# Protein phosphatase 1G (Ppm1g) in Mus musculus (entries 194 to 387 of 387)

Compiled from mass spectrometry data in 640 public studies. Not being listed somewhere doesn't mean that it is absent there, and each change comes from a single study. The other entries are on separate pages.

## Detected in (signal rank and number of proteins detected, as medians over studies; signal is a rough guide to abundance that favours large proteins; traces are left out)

* EpH4 cells [#1100 of 1800 (1 study)]
* glomerulus [#1800 of 5100 (4 studies, 1600 to 2600)]
* lens [#1400 of 3100 (2 studies, 1200 to 1600)]
* 8-cell embryo [#1600 of 3900 (2 studies, 1200 to 2100)]
* lung fibroblasts [#2200 of 7100 (1 study)]
* cortical GFP-negative cells [#1600 of 3900 (2 studies, 1600 to 1700)]
* primary myoblasts [#1900 of 5000 (2 studies, 940 to 2800)]
* proximal colon [#2000 of 5900 (1 study)]
* osteoclasts [#1500 of 3400 (1 study)]
* sublingual gland [#1600 of 3900 (1 study)]
* Paneth cells (Mus musculus with Salmonella enterica) [#1800 of 4600 (1 study)]
* monocytic MDSCs [#1200 of 1900 (1 study)]
* macrophages [#2000 of 5500 (2 studies, 1600 to 2400)]
* hippocampal neurons [#2300 of 7300 (2 studies, 2100 to 2500)]
* distal colon [#2100 of 6000 (1 study)]
* cerebellum [#2000 of 5500 (9 studies, middle half 1400 to 2800)]
* colonic mucus [#1000 of 1500 (1 study)]
* alveolar macrophages [#1700 of 4000 (1 study)]
* ileum [#2100 of 6100 (1 study)]
* colon crypt stem cells [#1100 of 1600 (1 study)]
* brain endothelial cells [#1800 of 4300 (5 studies, 1300 to 2100)]
* intestinal crypts [#1700 of 3800 (2 studies, 1400 to 2000)]
* reprogrammed hepatocytes [#1700 of 3800 (1 study)]
* heart left ventricle [#1900 of 4600 (4 studies, 1600 to 2100)]
* prefrontal cortex [#2100 of 5600 (4 studies, 1800 to 2400)]
* granulosa cells [#1600 of 3200 (1 study)]
* kidney glomerulus [#2700 of 8800 (1 study)]
* gastric epithelial cells [#1900 of 4400 (1 study)]
* MIN6 cells [#2100 of 5600 (2 studies, 1200 to 3100)]
* lung neutrophils [#1800 of 4000 (2 studies, 1700 to 2000)]
* full-grown oocytes [#1900 of 4200 (1 study)]
* hypothalamus [#2200 of 6000 (7 studies, 1100 to 3900)]
* bone marrow-derived dendritic cells [#1500 of 2900 (2 studies, 1400 to 1700)]
* small intestine [#2300 of 6000 (2 studies, 2000 to 2600)]
* cerebral cortex [#2300 of 6300 (11 studies, middle half 1800 to 2400)]
* nucleus accumbens [#2200 of 5400 (1 study)]
* colon (Mus musculus with Citrobacter rodentium) [#2100 of 4700 (1 study)]
* liver [#2200 of 5200 (67 studies, middle half 1700 to 2700)]
* brain [#2300 of 5500 (34 studies, middle half 1800 to 2500)]
* submandibular gland [#1900 of 3900 (1 study)]
* cortex [#2300 of 5400 (2 studies, 1800 to 2800)]
* bone marrow-derived dendritic cells (Mus musculus with Murine coronavirus) [#1600 of 2600 (1 study)]
* cardiomyocytes [#2400 of 5800 (2 studies, 1800 to 3100)]
* C2C12 myotubes [#2000 of 3800 (3 studies, 1100 to 2100)]
* large intestine [#2800 of 7300 (1 study)]
* hippocampus [#2300 of 5100 (22 studies, middle half 2100 to 3000)]
* epididymal white adipose tissue [#2400 of 5500 (4 studies, 2000 to 3000)]
* skeletal muscle [#2200 of 4600 (5 studies, 1100 to 3300)]
* dentate gyrus [#2200 of 4700 (1 study)]
* cortico-hippocampal neurons [#2000 of 3800 (1 study)]
* striatum [#2500 of 5700 (7 studies, 2100 to 3100)]
* small intestine epithelium [#2100 of 4200 (2 studies, 1200 to 3100)]
* kidney [#2500 of 5800 (18 studies, middle half 1500 to 2900)]
* intestinal epithelial cells [#2800 of 7300 (1 study)]
* left atrium [#2500 of 5500 (1 study)]
* liver-recruited macrophages [#2300 of 4600 (1 study)]
* right ventricle [#2400 of 5000 (2 studies, 2200 to 2600)]
* synovial fluid cells [#1900 of 3100 (1 study)]
* midbrain [#2400 of 5100 (1 study)]
* pericytes [#2400 of 5000 (1 study)]
* cerebrospinal fluid [#1800 of 2800 (1 study)]
* cortical thymic epithelial cells [#1900 of 2900 (1 study)]
* right atrium [#2600 of 5500 (1 study)]
* heart [#2500 of 4800 (16 studies, middle half 1700 to 2700)]
* muscle-tendon junction [#2100 of 3400 (1 study)]
* spinal cord [#2100 of 3300 (3 studies, 1200 to 2100)]
* soleus muscle [#2500 of 4900 (4 studies, 2300 to 2900)]
* primary neurons [#3500 of 9200 (1 study)]
* sciatic nerve [#2900 of 6400 (5 studies, 2100 to 3100)]
* subcutaneous adipose tissue [#2900 of 6200 (2 studies, 2200 to 3600)]
* pancreas [#3200 of 7400 (2 studies, 3100 to 3200)]
* Hoxb8-derived neutrophils [#2300 of 3900 (1 study)]
* visceral adipose tissue [#3000 of 6300 (2 studies, 2300 to 3600)]
* gonadal adipose tissue [#3100 of 6400 (1 study)]
* left ventricle [#2700 of 4900 (3 studies, 2200 to 2900)]
* brown adipose tissue [#3000 of 6000 (5 studies, 1600 to 3100)]
* subcutaneous white adipose tissue [#3000 of 6100 (3 studies, 1900 to 3500)]
* aorta [#2700 of 4800 (1 study)]
* brainstem [#2800 of 5000 (2 studies, 1800 to 3800)]
* iKras PDAC cells [#2900 of 5100 (1 study)]
* KPK cells [#2500 of 3700 (1 study)]
* late 2-cell embryo [#3100 of 5200 (2 studies, 2800 to 3400)]
* MII oocytes [#3200 of 5200 (2 studies, 2800 to 3600)]
* cultured hippocampal neurons [#3000 of 4400 (1 study)]
* corpus callosum [#3300 of 5100 (2 studies, 3100 to 3600)]
* blood myeloid cells [#3700 of 6000 (1 study)]
* kidney tubules [#3800 of 6100 (2 studies, 3200 to 4500)]

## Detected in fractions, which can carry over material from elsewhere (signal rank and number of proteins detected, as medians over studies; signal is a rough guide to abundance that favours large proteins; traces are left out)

* induced regulatory T cells, cell surface [#240 of 2400 (1 study)]
* bone marrow, cytoplasm [#580 of 7300 (1 study)]
* early differentiated embryonic stem cells, chromatin [#440 of 4200 (1 study)]
* embryonic stem cells, chromatin [#430 of 3400 (4 studies, 320 to 450)]
* MIN6 cells, extracellular vesicles [#240 of 1100 (1 study)]
* mesothelial cells, cytosol [#540 of 4200 (1 study)]
* stem cells, chromatin [#560 of 4300 (1 study)]
* brain microvessels, microvascular fragments [#840 of 9100 (1 study)]
* cytotoxic T cells, culture medium [#300 of 1000 (1 study)]
* epiblast stem cells, chromatin [#590 of 4000 (1 study)]
* small intestinal epithelial cells, cytosol [#680 of 4900 (1 study)]
* embryonic stem cells, cytosol [#640 of 3300 (1 study)]
* MH-S cells, extracellular vesicles [#740 of 4300 (1 study)]
* C2C12 cells, cytoplasm [#960 of 6900 (1 study)]
* liver, post-nuclear supernatant [#850 of 3800 (1 study)]
* hepatic stellate cells, cytosol [#780 of 3100 (1 study)]
* pancreas, soluble fraction [#950 of 4000 (1 study)]
* bone marrow neutrophils, neutrophil extracellular traps (Mus musculus with SFTS virus) [#1200 of 4200 (1 study)]
* cerebral cortex, cytosol [#1600 of 8200 (1 study)]
* embryonic stem cells, nucleus [#1200 of 4200 (1 study)]
* gonadal white adipocytes, culture medium [#1500 of 6900 (1 study)]
* bone marrow neutrophils, neutrophil extracellular traps [#1300 of 4600 (1 study)]
* hippocampus, cytosol [#1900 of 7800 (1 study)]

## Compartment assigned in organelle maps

* cytoplasm (UniProt gives nucleus and membrane) [liver]

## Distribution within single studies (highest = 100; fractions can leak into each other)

* glomerular endothelial cells 100, mesangial cells 66, podocytes 33
* thymus 100, spleen 73, lung 5
* blastocyst 100, morula 66, 8-cell embryo 49, 4-cell embryo 29, down to late 1-cell embryo 14
* microglia 100, BV-2 cells 33, cultured microglia 25
* bone marrow 100, spleen 99, small intestine 73, large intestine 54, down to heart 26
* paw skin 100, dorsal root ganglion 77, sciatic nerve 40, dorsal spinal cord 37
* fractions of neural stem cells: cytosol 100, whole 53, nucleus 8

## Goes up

* 8-cell embryo vs 4-cell embryo — mouse oocytes and preimplantation embryos — 1.7x (n=3)
* trametinib plus nintedanib (7 days) vs untreated — secreted proteins in concentrated culture supernatant of mouse 9091 pancreatic cancer cells — 1.8x (n=3)
* blastocyst vs full-grown oocyte — blastocysts from C57BL/6J female x PWK/PhJ male mice, cultured in vitro from 8-cell embryos vs full-grown oocytes of C57BL/6J female mice — 54x (n=2)
* C. rodentium-attached vs non-attached cells, wild-type infection at 6 dpi — EpCAM+ colonic epithelial cells sorted from distal colon of C57BL/6 mice — 1.4x (n=3)
* C. rodentium-attached vs non-attached cells, CRM12 infection at 6 dpi — EpCAM+ colonic epithelial cells sorted from distal colon of C57BL/6 mice — 1.4x (n=3)
* ZNG1 mutant vs wild type, both with Beng50 — cultured mouse cells with mutant ZNG1 vs cultured mouse cells with wild-type ZNG1 — 1.8x (n=4)
* day 3 vs day 0 of reprogramming, wild-type — mouse embryonic fibroblasts and early iPSC colonies during reprogramming with Yamanaka factors — 1.8x (n=3)
* Lonp1 siRNA knockdown (48 h) vs non-targeting siRNA — immortalized mouse embryonic fibroblasts — 1.5x (n=3)
* serum/LIF steady state vs 2iL ground state — mouse E14Tg2a embryonic stem cells — 1.6x (n=3)
* wild-type Citrobacter rodentium infection vs uninfected — intestinal epithelial cells isolated from the colon of mice — 1.4x (n=2)
* low arginine vs normal arginine medium, both with DMSO — mouse MBEC4 brain microvascular endothelial cells — 1.8x (n=3)
* low arginine vs normal arginine medium, both with GCN2iB — mouse MBEC4 brain microvascular endothelial cells — 1.8x (n=3)
* 4F mini-oocytes (day 21) vs in vivo fully grown oocytes — oocyte-like cells (mini-oocytes) induced in culture from mouse embryonic stem cells vs fully grown oocytes collected from ovaries of mice — 3.8x (n=3)
* 8F mini-oocytes (day 21) vs in vivo fully grown oocytes — oocyte-like cells (mini-oocytes) induced in culture from mouse embryonic stem cells vs fully grown oocytes collected from ovaries of mice — 3.5x (n=3)
* valinomycin with oleic acid vs valinomycin alone — mouse NIH-3T3 fibroblasts — 2x (n=3)
* IFN-γ activation vs resting — phagosomes isolated from RAW264.7 mouse macrophages — quantified only in IFN-γ (n=3)
* smooth muscle-specific LRP1 knockout vs wild type — superior mesenteric artery of 14-week-old mice — quantified only in LRP1 knockout (n=4)

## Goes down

* Compound 27 Elovl1 inhibitor (7 days) vs vehicle — membrane fraction of bone marrow cells from INR leukemic mice co-cultured with bone marrow endothelial cells — 1.6x (n=3)
* 4 weeks vs 1 week of age — brain of C57BL/6J mice — 2.1x (n=9)
* 24 h starvation vs untreated — cultured Kras-driven mouse cancer cells (PMXS vector control line) — 1.3x (n=3)
* CYLD-deficient vs wild-type, day 3 of reprogramming — mouse embryonic fibroblasts and early iPSC colonies during reprogramming with Yamanaka factors — 2.1x (n=3)
* CYLD-deficient vs wild-type, day 4 of reprogramming — mouse embryonic fibroblasts and early iPSC colonies during reprogramming with Yamanaka factors — 1.7x (n=3)
* 50 nM rapamycin (40 h) vs DMSO in control cells — mouse EPP2 pancreatic cancer cells with doxycycline-induced Cas9 — 1.6x (n=5)
* Ctu1 knockout vs control, both with 50 nM rapamycin — mouse EPP2 pancreatic cancer cells with doxycycline-induced Cas9 — 1.6x (n=5)
* Elp3 knockout vs control, both with 50 nM rapamycin — mouse EPP2 pancreatic cancer cells with doxycycline-induced Cas9 — 1.5x (n=5)
* 50 nM rapamycin (40 h) vs DMSO in Ctu1 knockout cells — mouse EPP2 pancreatic cancer cells with doxycycline-induced Cas9 — 2.1x (n=5)
* 50 nM rapamycin (40 h) vs DMSO in Elp3 knockout cells — mouse EPP2 pancreatic cancer cells with doxycycline-induced Cas9 — 1.8x (n=5)
* day 4 neutrophils vs day 0 progenitors, control cells — neutrophils differentiated from mouse Hoxb8 cells for 4 days vs mouse Hoxb8 cell-derived progenitors, before differentiation — 3x (n=3)
* 4 weeks vs 1 week of age — kidney of C57BL/6J mice — 1.7x (n=10)
* postnatal day 1 vs embryonic day 15.5, wild type — whole lenses of postnatal day 1 C57BL/6J mice vs whole lenses of embryonic day 15.5 C57BL/6J mice — 1.5x (n=3)
* SEKI melanoma xenograft cachexia vs tumour-free controls, males — liver of BALB/c nude mice — 1.5x (n=2)
* alectinib vs DMSO — mouse lung tumor-derived cells expressing Eml4-Alk variant 1 — 2.2x (n=4)
* lorlatinib vs DMSO — mouse lung tumor-derived cells expressing Eml4-Alk variant 1 — 2x (n=4)
* P0 vs E17 — neocortex lysate of CD-1 mice — 1.7x (n=3)
* valinomycin vs vehicle — mouse NIH-3T3 fibroblasts — 2.8x (n=3)
* postnatal day 15 vs day 10 — oocytes isolated from mouse ovaries — 3.5x (n=6)
* 24 h 2D culture of primary hepatocytes vs whole liver — primary hepatocytes isolated from liver of adult male C57BL/6NTac mice and 2D-cultured vs liver of adult male C57BL/6NTac mice — 2x (n=8)

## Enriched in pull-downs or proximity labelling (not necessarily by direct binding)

* MECP2 BioID pull-down vs luciferase BioID control — BioID streptavidin pull-downs from cultured mouse cortical neurons — 2.2x (n=3)
* EdU pulse-chase (2 h) vs DMSO control with 2 h chase — streptavidin pull-downs of EdU-labelled DNA-bound proteins from murine polyomavirus-infected C57 mouse embryonic fibroblasts — 8x (n=5)
* wild-type Morc3-3xFLAG rescue pull-down vs untagged control pull-down — anti-FLAG pull-downs from crosslinked chromatin of mouse embryonic stem cells — quantified only in Morc3 wt rescue (n=3)
* TET1 pull-down from wild-type cells vs Tet1 knockout cells — anti-TET1 ChIP-MS pull-downs from mouse embryonic stem cells grown in serum plus LIF — 4.1x (n=3)
* anti-α1 IP vs anti-Gria2/3 control IP — immunoprecipitates from mouse hippocampus extract — 3.7x (n=4)
* RACK2 pull-down vs beads without RACK2 — pull-downs with avidin beads from mouse liver lysate — 8.6x (n=2)
* MCM2-TurboID pull-down vs control — streptavidin pull-downs of biotinylated proteins from S-phase synchronized mouse NIH3T3 cells — 18x (n=2)
* POLE3-TurboID pull-down vs control — streptavidin pull-downs of biotinylated proteins from S-phase synchronized mouse NIH3T3 cells — 9.6x (n=2)
* anti-α1 IP vs anti-Gria2/3 control IP — immunoprecipitates from mouse olfactory bulb extract — 4.5x (n=4)
* FLAG-delta1-16 Trnp1 pull-down vs untagged delta1-16 Trnp1 control — anti-FLAG pull-downs from nuclear extracts of mouse P19 cells expressing Trnp1 lacking amino acids 1-16 — quantified only in FLAG-delta1-16 (n=3)

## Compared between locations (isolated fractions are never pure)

* brain capillary fraction vs whole brain lysate — Mus musculus — 3x lower (n=4)
* isolated brain endothelial cells vs full brain tissue — Mus musculus — 2.3x higher (n=4)
* GFP-positive interneurons vs GFP-negative cells, both sham — Mus musculus — 2.1x higher (n=6)
* dentate gyrus granule cells vs CA pyramidal cells — Mus musculus — 2.1x higher (n=2)
* dorsal spinal cord vs dorsal root ganglia — Mus musculus — 2x lower (n=6)
* lung vs liver, ZT7 — Mus musculus nuclear extract — 2.5x higher (n=3)
* mesangial cells vs endothelial cells — Mus musculus — 1.5x lower (n=5)
* nucleus vs whole cell input — mouse neural stem cells — 6.5x lower (n=4)
* nucleus vs cytosol — mouse neural stem cells — 12x lower (n=4)
* podocytes vs endothelial cells — Mus musculus — 2.7x lower (n=5)
* outer nuclear layer vs photoreceptor segments, in control mice — Mus musculus — 4.9x higher (n=6)
* TIS vs parental cell lysate — Mus musculus T-cell blasts — 9.6x lower (n=3)
* exosomes vs parental cell lysate — Mus musculus T-cell blasts — 6.7x lower (n=3)
* TIS vs parental cell lysate — Mus musculus T-cell blasts — 5.2x lower (n=3)
* exosomes vs parental cell lysate — Mus musculus T-cell blasts — 16x lower (n=3)

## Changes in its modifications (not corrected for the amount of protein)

* S201 phosphorylation (Q61074): ruxolitinib and EPO vs EPO alone, wild-type JAK2 — mouse Ba/F3 pro-B cells expressing JAK2 — 1.8x higher (n=4)
* S201 phosphorylation (Q61074): Ybx1 shRNA knockdown vs non-targeting shRNA — mouse Ba/F3 pro-B cells expressing JAK2 V617F — 1.7x lower (n=4)
* S201 phosphorylation (Q61074): cisplatin (5 µM, 4 h) vs untreated — mouse embryonic stem cells grown in SILAC medium — 5.2x higher (n=6)
* S201 phosphorylation (Q61074): etoposide (0.5 µM, 4 h) vs untreated — mouse embryonic stem cells grown in SILAC medium — 9.6x higher (n=2)
* S524 phosphorylation (Q61074): dexamethasone vs untreated, both insulin-stimulated — mouse 3T3-L1 adipocytes differentiated in culture — 2.6x higher (n=4)
* S524 phosphorylation (Q61074): pilocarpine-induced status epilepticus vs mock treatment, both 4 h after, diazepam given to both — hippocampus of adult male C57BL/6N mice — 1.3x lower (n=4)
* S524 phosphorylation (Q61074): 32 °C vs 37 °C, both in 350 mOsm/l medium — quiescent primary lung fibroblasts from mice, grown to confluence in culture — 2.2x lower (n=2)
* S524 phosphorylation (Q61074): short stimulation vs unstimulated, Taok3 kinase-dead knock-in — FACS-sorted naive CD8+ T cells from spleen of mice — 4.9x higher (n=3)
* S524 phosphorylation (Q61074): day 3 vs day 1 after plating, wild-type Erk1 — mouse NIH3T3 cell clones stably expressing human Erk1 — 4.1x higher (n=3)
* S524 phosphorylation (Q61074): day 3 vs day 1 after plating, Erk1 R84H — mouse NIH3T3 cell clones stably expressing human Erk1 — 5.8x higher (n=3)
* S524 phosphorylation (Q61074): day 3 vs day 1 after plating, Erk1 R84S — mouse NIH3T3 cell clones stably expressing human Erk1 — 9.1x higher (n=3)
* T122 phosphorylation (Q61074): JAK2 V617F vs wild-type JAK2, both untreated — mouse Ba/F3 pro-B cells expressing JAK2 — quantified only in WT untreated (n=4)
* T122 phosphorylation (Q61074): quizartinib (24 h) vs untreated — mouse Ba/F3 cells expressing FLT3-ITD with the insertion in the juxtamembrane domain — 2.4x higher (n=4)
* T525 phosphorylation (Q61074): high KCl (56 mM, 5 min) vs low KCl (5.6 mM, 5 min) — cultured hippocampal neurons from mouse embryos (DIV21) — 1.8x higher (n=4)